Mammalian cell entry protein (MSMEG_5893) in Mycolicibacterium smegmatis [A0R4N1]

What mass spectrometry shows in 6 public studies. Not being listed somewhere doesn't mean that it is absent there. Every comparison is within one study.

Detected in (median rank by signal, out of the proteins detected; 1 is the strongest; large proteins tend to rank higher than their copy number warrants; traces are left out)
- cultured cells; #1800 of 3600 (5 studies, 860 to 2000)

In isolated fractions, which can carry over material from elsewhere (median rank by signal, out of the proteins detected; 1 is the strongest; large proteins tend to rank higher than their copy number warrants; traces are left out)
- cultured cells, ribosomes; #380 of 3100 (1 study)

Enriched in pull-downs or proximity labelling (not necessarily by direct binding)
- HA-Mce4A pull-down vs HA control — anti-HA immunoprecipitates from Mycolicibacterium smegmatis mc2155 cultures — 2.5x (n=2)